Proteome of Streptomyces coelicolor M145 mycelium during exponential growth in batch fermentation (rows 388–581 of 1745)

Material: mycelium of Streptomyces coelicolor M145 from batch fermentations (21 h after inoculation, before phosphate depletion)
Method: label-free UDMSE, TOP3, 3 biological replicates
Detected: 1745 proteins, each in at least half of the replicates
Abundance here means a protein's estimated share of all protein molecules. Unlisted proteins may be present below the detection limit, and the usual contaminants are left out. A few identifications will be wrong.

hisB (Imidazoleglycerol-phosphate dehydratase): 0.064%; SCO1858 (Sirohydrochlorin chelatase): 0.063%; leuS (Leucine--tRNA ligase): 0.063%; SCO5223 (Bifunctional albaflavenone monooxygenase/terpene synthase): 0.063%; gyrA (DNA gyrase subunit A): 0.063%; SCO1213 (conserved hypothetical protein): 0.063%; SCO2105 (putative transcriptional regulatory protein): 0.063%; SCO3420 (putative aldehyde dehydrogenase): 0.063%; grpE (Protein GrpE): 0.063%; ispG2 (4-hydroxy-3-methylbut-2-en-1-yl diphosphate synthase (flavodoxin) 2): 0.063%; SCO2913 (CysO-cysteine peptidase): 0.062%; SCO3816 (putative branched-chain alpha keto acid dehydrogenase E1 beta subunit): 0.062%; SCO2880 (conserved hypothetical protein SCE6.17.): 0.062%; SCO2299 (putative bifunctional protein (ribonuclease H/phosphoglycerate mutase)): 0.062%; SCO5480 (oligopeptide ABC transporter ATP-binding protein): 0.062%; pfkA3 (ATP-dependent 6-phosphofructokinase 3): 0.062%; SCO6003 (putative DNA-binding protein): 0.061%; SCO2590 (putative glycosyltransferase): 0.061%; SCO1250 (putative acetyltransferase): 0.061%; SCO2026 (putative glutamate synthase large subunit): 0.061%; rbfA (Ribosome-binding factor A): 0.061%; nadE (NH(3)-dependent NAD(+) synthetase): 0.06%.
SCO3059 (phosphoribosylaminoimidazole carboxylase catalytic subunit PurE): 0.06%; SCO6753 (putative nucleotide sugar-1-phosphate transferase): 0.06%; SCO3862 (putative membrane protein): 0.06%; SCO2077 (Cell wall synthesis protein Wag31): 0.06%; SCO0512 (putative regulatory protein): 0.06%; SCO3116 (Knr4/Smi1-like domain-containing protein): 0.06%; SCO3721 (putative carbonic anhydrase): 0.059%; trpS2 (Tryptophan--tRNA ligase 2): 0.059%; SCO4092 (ATP-dependent helicase): 0.059%; prfB (Peptide chain release factor 2): 0.059%; SCO2129 (Coenzyme Q-binding protein COQ10 START domain-containing protein): 0.059%; SCO7079 (insertion element transposase (pseudogene).): 0.059%; SCO2168 (PspA/IM30 family protein): 0.059%; SCO2879 (putative membrane protein): 0.059%; SCO4636 (UPF0336 protein SCO4636): 0.058%; SCO2593 (Uncharacterized protein): 0.058%; SCO1404 (Tetratricopeptide repeat protein): 0.058%; glmU (Bifunctional protein GlmU): 0.058%; SCO0884 (probable oxidoreductase): 0.058%; SCO2014 (pyruvate kinase): 0.058%; SCO1816 (TldD/PmbA family protein): 0.058%; ilvE (Probable branched-chain-amino-acid aminotransferase): 0.058%.
pfkA2 (ATP-dependent 6-phosphofructokinase 2): 0.057%; SCO7286 (putative oxidoreducatse): 0.057%; pheS (Phenylalanine--tRNA ligase alpha subunit): 0.056%; sapA (Spore-associated protein A): 0.056%; csd (Probable cysteine desulfurase): 0.056%; SCO7141 (Putative NADH dehydrogenase/NAD(P)H nitroreductase SCO7141): 0.056%; SCO0199 (putative alcohol dehydrogenase): 0.055%; SCO5204 (UPF0182 protein SCO5204): 0.055%; SCO0525 (SAM-dependent methyltransferase): 0.055%; SCO0258 (MIP18 family-like domain-containing protein): 0.055%, found in 2 of 3; SCO5166 (putative helicase): 0.054%; SCO2887 (putative membrane protein.): 0.054%; SCO2462 (putative sugar kinase (fragment)): 0.054%, found in 2 of 3; SCO5971 (Luciferase-like domain-containing protein): 0.054%; SCO5144 (putative acyl CoA isomerase): 0.054%; tri1 (Tricorn protease homolog 1): 0.053%; SCO2831 (probable amino acid ABC transporter protein_ ATP- binding component.): 0.053%; SCO6661 (glucose-6-phosphate 1-dehydrogenase): 0.053%; SCO2635 (putative aminopeptidase): 0.052%; SCO1384 (FHA domain-containing protein): 0.052%; cmk (Cytidylate kinase): 0.052%; uvrB (UvrABC system protein B): 0.052%.
SCO0608 (putative regulatory protein): 0.052%; der (GTPase Der): 0.052%; SCO5399 (probable acetoacetyl-coA thiolase): 0.051%; prcA (Proteasome subunit alpha): 0.051%; hemB (Delta-aminolevulinic acid dehydratase): 0.051%; SCO4160 (putative hydrolase): 0.051%; SCO6318 (TerD domain-containing protein): 0.051%; rpmF1 (Large ribosomal subunit protein bL32A): 0.05%; SCO0168 (possible regulator protein): 0.05%; SCO1074 (putative peptidase): 0.05%; SCO5354 (homoserine dehydrogenase): 0.05%; SCO5822 (putative DNA gyrase subunit B): 0.05%; SCO4091 (putative DNA-binding protein): 0.05%; upp (Uracil phosphoribosyltransferase): 0.05%; SCO2691 (Uncharacterized protein): 0.05%; hrdB (RNA polymerase principal sigma factor HrdB): 0.05%; SCO4577 (putative helicase): 0.05%; psd (Phosphatidylserine decarboxylase proenzyme): 0.05%; SCO2011 (putative branched chain amino acid transport ATP- binding protein): 0.05%; apeB (Probable M18 family aminopeptidase 2): 0.05%; SCO7417 (putative cytochrome P450-family protein.): 0.05%; dapA2 (4-hydroxy-tetrahydrodipicolinate synthase 2): 0.049%.
SCO1676 (putative peptidase): 0.049%; SCO4919 (putative oxidoreductase): 0.049%; SCO2988 (UDP-glucose 4-epimerase): 0.049%; aroB (3-dehydroquinate synthase): 0.049%; SCO0741 (putative oxidoreductase): 0.049%; SCO7102 (Uncharacterized protein): 0.049%; SCO3844 (putative secreted protein): 0.049%; dxs1 (1-deoxy-D-xylulose-5-phosphate synthase 1): 0.048%; SCO4086 (amidophosphoribosyltransferase): 0.048%; SCO5577 (putative chromosome associated protein): 0.048%; SCO2080 (Pyridoxal phosphate homeostasis protein): 0.048%; SCO2367 (TerD domain-containing protein): 0.048%; SCO6408 (clp protease ATP binding subunit): 0.047%; SCO5196 (AIM24 family protein): 0.047%; SCO4394 (iron repressor): 0.047%; SCO3622 (putative aminotransferase): 0.047%; SCO6418 (Carbohydrate-binding/sugar hydrolysis domain-containing protein): 0.047%; SCO5748 (putative sensory histidine kinase): 0.047%; SCO2901 (thioredoxin-dependent peroxiredoxin): 0.047%; tap (Tripeptidyl aminopeptidase): 0.047%; SCO5329 (DUF262 domain-containing protein): 0.047%; SCO7066 (2_4-dienoyl-CoA reductase): 0.047%.
SCO5064 (putative bifunctional protein): 0.047%; pyrF (Orotidine 5'-phosphate decarboxylase): 0.047%; SCO1895 (Probable 5-dehydro-4-deoxyglucarate dehydratase 1): 0.046%; SCO2999 (Uncharacterized protein): 0.046%; SCO3542 (integral membrane protein with kinase activity): 0.046%; sihF (Integration host factor): 0.046%; SCO2067 (putative membrane protein): 0.046%; SCO1937 (putative glucose-6-phosphate 1-dehydrogenase): 0.046%; SCO3109 (putative transcriptional-repair coupling factor): 0.046%; SCO1565 (putative glycerophosphoryl diester phosphodiesterase): 0.046%; SCO2780 (putative secreted protein): 0.046%; SCO3835 (putative dehydrogenase): 0.045%; SCO0137 (possible sugar-transport protein): 0.045%; SCO5289 (putative two component sensor kinase): 0.045%; SCO1591 (putative 3-hydroxyacyl-CoA dehydrogenase): 0.045%; SCO3346 (putative transcriptional regulator): 0.045%; murC (UDP-N-acetylmuramate--L-alanine ligase): 0.045%; SCO5798 (putative secreted protein): 0.045%; SCO5397 (large Ala/Glu-rich protein): 0.045%; SCO1831 (putative oxidoreductase): 0.045%; SCO1123 (Uncharacterized protein): 0.045%; clpB (Chaperone protein ClpB): 0.045%.
afsQ1 (Transcriptional regulatory protein AfsQ1): 0.044%; SCO4397 (putative ABC transport system ATP-binding protein): 0.044%; SCO1808 (Phosphoserine phosphatase): 0.044%; SCO1152 (putative helicase): 0.044%; ileS (Isoleucine--tRNA ligase): 0.044%; mqnC (Cyclic dehypoxanthine futalosine synthase): 0.044%; SCO5541 (putative ATP-GTP binding protein): 0.044%; SCO5152 (putative ATP-binding protein): 0.044%; SCO5836 (DNA gyrase-like protein): 0.044%; SCO2893 (DUF1707 domain-containing protein): 0.044%; SCO5651 (Rossmann fold nucleotide-binding protein): 0.044%; SCO3151 (TatD family hydrolase): 0.043%; SCO7698 (putative merR-family transcriptional regulator): 0.043%; SCO4246 (Gp5/Type VI secretion system Vgr protein OB-fold domain-containing protein): 0.043%; SCO7324 (putative regulatory protein): 0.043%; SCO5578 (putative sugar transporter): 0.043%; hemE (Uroporphyrinogen decarboxylase): 0.043%; SCO5389 (Uncharacterized protein): 0.042%; SCO6099 (adenylylsulfate kinase): 0.042%; mca (Mycothiol S-conjugate amidase): 0.042%; SCO4992 (Uncharacterized protein): 0.041%; pglX (Adenine-specific methyltransferase PglX): 0.041%.
SCO2837 (putative secreted protein.): 0.041%; SCO3317 (putative uroporphyrin-III C- methyltransferase/uroporphyrinogen-III synthase): 0.041%; SCO5491 (Cytokinin riboside 5'-monophosphate phosphoribohydrolase): 0.041%; SCO2529 (putative metalloprotease.): 0.041%; rnc (Ribonuclease 3): 0.041%; SCO5038 (putative integral membrane protein): 0.041%; SCO3845 (putative protein phosphatase): 0.041%; SCO3904 (Peptidoglycan bridge formation glycyltransferase FemX): 0.041%; yidC (Membrane protein insertase YidC): 0.041%; SCO3058 (putative dipeptidase): 0.041%; SCO3337 (pyrroline-5-carboxylate reductase): 0.041%; secD (Protein translocase subunit SecD): 0.041%; SCO6717 (putative acyl-[acyl-carrier protein] desaturase): 0.04%; SCO5704 (putative transcriptional termination/antitermination factor): 0.04%; SCO6085 (Aminoglycoside phosphotransferase domain-containing protein): 0.04%; SCO3050 (VWA domain-containing protein): 0.04%; SCO6834 (putative thioredoxin reductase.): 0.04%; SCO7617 (SAM-dependent methyltransferase): 0.04%; nadA (Quinolinate synthase): 0.04%; SCO5122 (putative peptidase): 0.04%; hisG (ATP phosphoribosyltransferase): 0.04%; ligA1 (DNA ligase 1): 0.04%.
SCO3817 (putative branched-chain alpha keto acid dehydrogenase E1 alpha subunit): 0.04%; SCO2616 (putative membrane protein): 0.039%; trpC1 (Indole-3-glycerol phosphate synthase 1): 0.039%; SCO2262 (putative oxidoreductase): 0.039%; SCO2225 (putative isomerase): 0.039%; ispH (4-hydroxy-3-methylbut-2-enyl diphosphate reductase): 0.039%; SCO4498 (putative proton transport protein): 0.039%; SCO1290 (putative secreted alkaline phosphatase): 0.039%; SCO4493 (putative asnC-family transcriptional regulator): 0.039%; menG (Demethylmenaquinone methyltransferase): 0.039%; SCO1304 (CoA-binding domain-containing protein): 0.039%; SCO2013 (putative two-component system response regulator): 0.039%; SCO7463 (putative sensor histidine kinase): 0.038%; SCO5167 (Ferritin-like domain-containing protein): 0.038%; xylB (Xylulose kinase): 0.038%; SCO6471 (putative citratelyase): 0.038%; lysA (Diaminopimelate decarboxylase): 0.038%; SCO0213 (putative nitrate/nitrite transporter protein): 0.038%.